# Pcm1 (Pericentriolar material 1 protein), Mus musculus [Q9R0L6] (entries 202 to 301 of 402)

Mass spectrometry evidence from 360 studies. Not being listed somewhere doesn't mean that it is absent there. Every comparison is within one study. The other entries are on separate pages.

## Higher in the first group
- CRM12 C. rodentium-attached cells (6 dpi) vs uninfected [EpCAM+ colonic epithelial cells sorted from distal colon of C57BL/6 mice]: 1.5x (n=3)
- wild-type Citrobacter rodentium infection vs uninfected [intestinal epithelial cells isolated from the colon of mice]: 1.7x (n=2)
- hepatocyte-specific HyD-LIR-Venus expression (Alb-Cre) vs HyD-LIR flox/flox control without Cre [livers of 5-week-old HyD-LIR flox/flox mice]: 2.1x
- hepatocyte Tsc1 knockout with RagA GTP vs wild type [livers of adult female mice after 24 h fasting]: 1.4x (n=4)
- liver-specific Lonp1 knockout vs wild type [liver of mice]: 1.5x (n=3)
- hepatocyte-specific Atg7 knockout vs control [cytoplasmic fraction of livers from 3-month-old C57BL/6 mice]: 2.3x
- hepatocyte Atg7 knockout with p62 S351A vs control [cytoplasmic fraction of livers from 3-month-old C57BL/6 mice]: 1.7x
- early pachytene vs zygotene spermatocytes [sorted male germ cells from mouse testis]: 1.5x (n=3)

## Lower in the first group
- quizartinib (24 h) vs untreated [mouse Ba/F3 cells expressing FLT3-ITD with the insertion in the juxtamembrane domain]: 4.3x (n=4)
- quizartinib (24 h) vs untreated [mouse Ba/F3 cells expressing FLT3-ITD with the insertion in the tyrosine kinase domain]: 2.3x (n=4)
- blastocyst vs full-grown oocyte [blastocysts from C57BL/6J female x PWK/PhJ male mice, cultured in vitro from 8-cell embryos vs full-grown oocytes of C57BL/6J female mice]: 5.2x (n=2)
- NMDA-induced chemical LTD vs untreated [primary cortical neurons cultured from E16.5 C57BL/6 mouse embryos]: 1.3x (n=4)
- day 3 vs day 0 of reprogramming, CYLD-deficient [mouse embryonic fibroblasts and early iPSC colonies during reprogramming with Yamanaka factors]: 1.6x (n=3)
- day 4 neutrophils vs day 0 progenitors, control cells [neutrophils differentiated from mouse Hoxb8 cells for 4 days vs mouse Hoxb8 cell-derived progenitors, before differentiation]: 4.8x (n=3)
- 4 weeks vs 1 week of age [kidney of C57BL/6J mice]: 1.6x (n=10)
- late 2-cell embryos vs late 1-cell embryos [late 2-cell embryos of B6D2F1 mice vs late 1-cell embryos of B6D2F1 mice]: 2.3x (n=2)
- late 2-cell embryo vs late 1-cell embryo [mouse oocytes and preimplantation embryos]: 2.5x (n=3)
- NPLC0393 vs no NPLC0393, both with CCl4 [liver of male C57BL/6 mice]: 1.3x (n=3)
- 4F mini-oocytes (day 21) vs in vivo fully grown oocytes [oocyte-like cells (mini-oocytes) induced in culture from mouse embryonic stem cells vs fully grown oocytes collected from ovaries of mice]: 2.5x (n=3)
- 8F mini-oocytes (day 21) vs in vivo fully grown oocytes [oocyte-like cells (mini-oocytes) induced in culture from mouse embryonic stem cells vs fully grown oocytes collected from ovaries of mice]: 2.8x (n=3)
- E15.5 vs E14 [neocortex lysate of CD-1 mice]: 1.7x (n=3)
- valinomycin vs vehicle [mouse NIH-3T3 fibroblasts]: 6.1x (n=3)
- postnatal day 5 vs day 2 [oocytes isolated from mouse ovaries]: 2.4x (n=6)
- 24 h 2D culture of primary hepatocytes vs whole liver [primary hepatocytes isolated from liver of adult male C57BL/6NTac mice and 2D-cultured vs liver of adult male C57BL/6NTac mice]: 1.9x (n=8)
- IFN-γ and LPS (24 h) vs untreated [mouse RAW264.7 macrophage cell line]: 2.8x (n=3, technical repeats)
- NHWD870 (4 mg/kg, 3 weeks) vs untreated [testis of six-week-old male C57 mice]: 1.4x (n=3)

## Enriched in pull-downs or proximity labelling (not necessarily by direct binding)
- Myc-BirA*-TRIM67 deltaRING pull-down vs Myc-BirA* alone [streptavidin pull-downs of biotinylated proteins from cultured mouse embryonic cortical neurons]: 3.8x (n=2)
- FLAG-Eif4a2 isoform 1 pull-down vs empty FLAG vector [anti-FLAG pull-downs from Eif4a2-knockout mouse embryonic stem cells]: 16x (n=3)
- FLAG-Eif4a2 PTC pull-down vs empty FLAG vector [anti-FLAG pull-downs from Eif4a2-knockout mouse embryonic stem cells]: 34x (n=3)
- EED pull-down vs control IgG [co-immunoprecipitations from wild-type mouse embryonic stem cells]: 2.1x (n=3)
- KLF5 antibody pull-down vs IgG control [anti-KLF5 and control IgG immunoprecipitations from mouse E14 embryonic stem cells]: 4.7x (n=3)
- cilia-targeted BioID2 vs BioID2 alone, both wild type [streptavidin pull-downs from biotin-labelled mouse IMCD3 cells]: 6.4x (n=6, technical repeats)
- BirA*-GIT1 proximity labelling vs BirA* alone [streptavidin pull-downs of biotinylated proteins from mouse im-PSC-C2 pancreatic fibroblasts]: 16x (n=3)
- BirA*-TRIP6 proximity labelling vs BirA* alone [streptavidin pull-downs of biotinylated proteins from mouse im-PSC-C2 pancreatic fibroblasts]: 3x (n=3)
- GFP-liprin-α1 pull-down vs GFP alone, basal glucose [anti-GFP pull-downs from mouse MIN6 cells expressing GFP-liprin-α1 vs anti-GFP pull-downs from mouse MIN6 cells expressing GFP]: quantified only in Liprin basal (n=3)
- GFP-liprin-α1 pull-down vs GFP alone, stimulated glucose [anti-GFP pull-downs from mouse MIN6 cells expressing GFP-liprin-α1 vs anti-GFP pull-downs from mouse MIN6 cells expressing GFP]: quantified only in Liprin stimulated (n=3)
- Hic-5-BirA* pull-down vs BirA* empty vector pull-down [streptavidin pull-downs of nuclear fractions from mouse squamous cell carcinoma cells expressing FAK]: quantified only in Hic-5-BirA* (n=3)
- KLF5 antibody pull-down vs IgG control [anti-KLF5 and control IgG immunoprecipitations from mouse trophoblast stem cells]: 3x (n=3)

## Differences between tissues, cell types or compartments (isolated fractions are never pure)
- GFP-positive interneurons vs GFP-negative cells, both from sham mice [Mus musculus]: 11x lower (n=6)
- dorsal spinal cord vs dorsal root ganglia [Mus musculus]: 1.5x lower (n=6)
- kidney vs brain [Mus musculus]: 1.3x higher (n=2)
- kidney vs liver, ZT4 [Mus musculus nuclear extract]: 2.7x higher (n=3)
- kidney vs liver, ZT7 [Mus musculus nuclear extract]: 2.8x higher (n=3)
- kidney vs liver, ZT10 [Mus musculus nuclear extract]: 3x higher (n=3)
- liver vs brain [Mus musculus]: 1.9x lower (n=2)
- liver vs brain [Mus musculus]: 1.3x lower (n=2)
- lung vs liver, ZT10 [Mus musculus nuclear extract]: 2.9x higher (n=3)
- preCFU-E vs preMegE, both wild type [Mus musculus]: 2.2x higher (n=3)
- TIS vs parental cell lysate [Mus musculus T-cell blasts]: quantified only in CD4 TIS (n=3)

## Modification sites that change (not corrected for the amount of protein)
- S1013 phosphorylation (UID44386): 1 Gy X-rays vs unirradiated, 5 min after irradiation [mouse IB10 embryonic stem cells]: 1.8x higher (n=6)
- S110 phosphorylation (Q9R0L6): chronic insulin vs untreated, both insulin-stimulated [mouse 3T3-L1 adipocytes differentiated in culture]: 2.1x higher (n=4)
- S110 phosphorylation (Q9R0L6): dexamethasone vs untreated, both insulin-stimulated [mouse 3T3-L1 adipocytes differentiated in culture]: 1.7x higher (n=4)
- S110 phosphorylation (Q9R0L6): TNF vs untreated, both insulin-stimulated [mouse 3T3-L1 adipocytes differentiated in culture]: 1.6x higher (n=4)
- S110 phosphorylation (Q9R0L6): ruxolitinib and EPO vs EPO alone, wild-type JAK2 [mouse Ba/F3 pro-B cells expressing JAK2]: 1.8x higher (n=4)
- S110 phosphorylation (Q9R0L6): quizartinib (24 h) vs untreated [mouse Ba/F3 cells expressing FLT3-ITD with the insertion in the juxtamembrane domain]: 1.9x lower (n=4)
- S116 phosphorylation (Q9R0L6): chronic insulin vs untreated, both insulin-stimulated [mouse 3T3-L1 adipocytes differentiated in culture]: 2.3x higher (n=4)
- S116 phosphorylation (Q9R0L6): TNF vs untreated, both insulin-stimulated [mouse 3T3-L1 adipocytes differentiated in culture]: 1.9x higher (n=4)
- S116 phosphorylation (Q9R0L6): JAK2 V617F vs wild-type JAK2, both untreated [mouse Ba/F3 pro-B cells expressing JAK2]: 2.1x lower (n=4)
- S116 phosphorylation (Q9R0L6): EPO vs untreated, wild-type JAK2 [mouse Ba/F3 pro-B cells expressing JAK2]: 1.9x lower (n=4)
- S116 phosphorylation (Q9R0L6): 30 min of epiblast-like cell induction vs untreated [mouse embryonic stem cells (E14TG2a) differentiated towards epiblast-like cells]: 3x lower (n=4)
- S1185 phosphorylation (Q9R0L6): chronic insulin vs untreated, both insulin-stimulated [mouse 3T3-L1 adipocytes differentiated in culture]: 1.9x higher (n=4)
- S1185 phosphorylation (Q9R0L6): antimycin A vs untreated, both insulin-stimulated [mouse 3T3-L1 adipocytes differentiated in culture]: 2x higher (n=4)
- S119 phosphorylation (Q9R0L6): insulin (100 nM, 10 min) vs no insulin, in control cells [mouse 3T3-L1 adipocytes differentiated in culture]: 1.8x lower (n=6)
- S119 phosphorylation (Q9R0L6): chronic insulin vs untreated, both insulin-stimulated [mouse 3T3-L1 adipocytes differentiated in culture]: 2.6x higher (n=4)
- S119 phosphorylation (Q9R0L6): dexamethasone vs untreated, both insulin-stimulated [mouse 3T3-L1 adipocytes differentiated in culture]: 1.7x higher (n=4)
- S119 phosphorylation (Q9R0L6): TNF vs untreated, both insulin-stimulated [mouse 3T3-L1 adipocytes differentiated in culture]: 2x higher (n=4)
- S119 phosphorylation (Q9R0L6): JAK2 V617F vs wild-type JAK2, both untreated [mouse Ba/F3 pro-B cells expressing JAK2]: 1.9x lower (n=4)
- S119 phosphorylation (Q9R0L6): EPO vs untreated, wild-type JAK2 [mouse Ba/F3 pro-B cells expressing JAK2]: 2.1x lower (n=4)
- S119 phosphorylation (Q9R0L6): 30 min of epiblast-like cell induction vs untreated [mouse embryonic stem cells (E14TG2a) differentiated towards epiblast-like cells]: 3.4x lower (n=4)
- S119 phosphorylation (Q9R0L6): 4OHT induction of cRAF-ErT2 (2 h) vs non-induced, both with DMSO [Erk1-knockout, Erk2-null mouse embryonic stem cells expressing analogue-sensitive Erk2 Q103A and inducible cRAF-ErT2]: 1.3x lower (n=3)
- S121 phosphorylation (Q9R0L6): chronic insulin vs untreated, both insulin-stimulated [mouse 3T3-L1 adipocytes differentiated in culture]: 1.7x higher (n=4)
- S121 phosphorylation (Q9R0L6): JAK2 V617F vs wild-type JAK2, both untreated [mouse Ba/F3 pro-B cells expressing JAK2]: quantified only in V617F untreated (n=4)
- S1228 phosphorylation (Q9R0L6): dexamethasone vs untreated, both unstimulated [mouse 3T3-L1 adipocytes differentiated in culture]: 1.7x higher (n=4)
- S1228 phosphorylation (Q9R0L6): etoposide (0.5 µM, 4 h) vs untreated [mouse embryonic stem cells grown in SILAC medium]: 1.9x lower (n=2)
- S1280 phosphorylation (Q9R0L6): BCNU and auranofin (2 h) vs untreated, both stimulated with insulin [3T3-L1 adipocytes differentiated in culture from fibroblasts]: 3.8x higher (n=4)
- S1280 phosphorylation (Q9R0L6): 30 min of epiblast-like cell induction vs untreated [mouse embryonic stem cells (E14TG2a) differentiated towards epiblast-like cells]: quantified only in 30 min (n=4)
- S1280 phosphorylation (Q9R0L6): norepinephrine (30 min) vs untreated [isolated pancreatic islets of mice]: 2.2x lower (n=3)
- S1284 phosphorylation (Q9R0L6): norepinephrine (30 min) vs untreated [isolated pancreatic islets of mice]: 2x lower (n=3)
- S1287 phosphorylation (Q9R0L6): norepinephrine (30 min) vs untreated [isolated pancreatic islets of mice]: 2x lower (n=3)
- S1301 phosphorylation (Q9R0L6): TrkC D240A;D242A knock-in vs wild type [cortex of 4-6 week-old mice]: 1.4x lower (n=4)
- S1301 phosphorylation (Q9R0L6): high KCl (56 mM, 5 min) vs low KCl (5.6 mM, 5 min) [cultured hippocampal neurons from mouse embryos (DIV21)]: 1.7x higher (n=4)
- S1301 phosphorylation (Q9R0L6): norepinephrine (30 min) vs untreated [isolated pancreatic islets of mice]: 1.8x lower (n=3)
- S1315 phosphorylation (Q9R0L6): Ybx1 shRNA knockdown vs non-targeting shRNA [mouse Ba/F3 pro-B cells expressing JAK2 V617F]: quantified only in shNT control (n=4)
- S1332 phosphorylation (Q9R0L6): 4OHT induction of cRAF-ErT2 (2 h) vs non-induced, both with DMSO [Erk1-knockout, Erk2-null mouse embryonic stem cells expressing analogue-sensitive Erk2 Q103A and inducible cRAF-ErT2]: 1.8x higher (n=3)
- S1332 phosphorylation (Q9R0L6): 1-NM-PP1 vs DMSO pretreatment, both with 4OHT induction [Erk1-knockout, Erk2-null mouse embryonic stem cells expressing analogue-sensitive Erk2 Q103A and inducible cRAF-ErT2]: 1.8x lower (n=3)
- S1432 phosphorylation (Q9R0L6): JAK2 V617F vs wild-type JAK2, both untreated [mouse Ba/F3 pro-B cells expressing JAK2]: 2.1x lower (n=4)
- S1432 phosphorylation (Q9R0L6): EPO vs untreated, wild-type JAK2 [mouse Ba/F3 pro-B cells expressing JAK2]: 5x lower (n=4)
- S1432 phosphorylation (Q9R0L6): Ybx1 shRNA knockdown vs non-targeting shRNA [mouse Ba/F3 pro-B cells expressing JAK2 V617F]: 4.1x lower (n=4)
- S1432 phosphorylation (Q9R0L6): pilocarpine-induced status epilepticus vs mock treatment, both 4 h after, diazepam given to both [hippocampus of adult male C57BL/6N mice]: 1.3x higher (n=4)
- S1434 phosphorylation (Q9R0L6): HBSS starvation (1 h) vs fed DMEM, in ULK1-re-expressing cells [ULK1/ULK2 double knockout mouse embryonic fibroblasts]: 1.5x higher (n=5)
- S1492 phosphorylation (Q9R0L6): ruxolitinib and EPO vs EPO alone, wild-type JAK2 [mouse Ba/F3 pro-B cells expressing JAK2]: 2x higher (n=4)
- S1492 phosphorylation (Q9R0L6): 72 h of epiblast-like cell induction vs untreated [mouse embryonic stem cells (E14TG2a) differentiated towards epiblast-like cells]: 2.5x higher (n=4)
- S1497 phosphorylation (Q9R0L6): 72 h of epiblast-like cell induction vs untreated [mouse embryonic stem cells (E14TG2a) differentiated towards epiblast-like cells]: 2.5x higher (n=4)
- S1498 phosphorylation (Q9R0L6): ruxolitinib and EPO vs EPO alone, wild-type JAK2 [mouse Ba/F3 pro-B cells expressing JAK2]: 2.2x higher (n=4)
- S1498 phosphorylation (Q9R0L6): MEK inhibitor vs DMSO [mouse Ba/F3 pro-B cells expressing JAK2 V617F]: 4.9x lower (n=4)
- S1571 phosphorylation (Q9R0L6): quizartinib (24 h) vs untreated [mouse Ba/F3 cells expressing FLT3-ITD with the insertion in the juxtamembrane domain]: 2.3x lower (n=4)
- S1729 phosphorylation (Q9R0L6): chronic insulin vs untreated, both insulin-stimulated [mouse 3T3-L1 adipocytes differentiated in culture]: 1.9x higher (n=4)
- S1729 phosphorylation (Q9R0L6): TNF vs untreated, both insulin-stimulated [mouse 3T3-L1 adipocytes differentiated in culture]: 1.5x higher (n=4)
- S1729 phosphorylation (Q9R0L6): TrkC D240A;D242A knock-in vs wild type [cortex of 4-6 week-old mice]: 1.4x higher (n=4)
- S1766 phosphorylation (Q9R0L6): chronic insulin vs untreated, both insulin-stimulated [mouse 3T3-L1 adipocytes differentiated in culture]: 2x higher (n=4)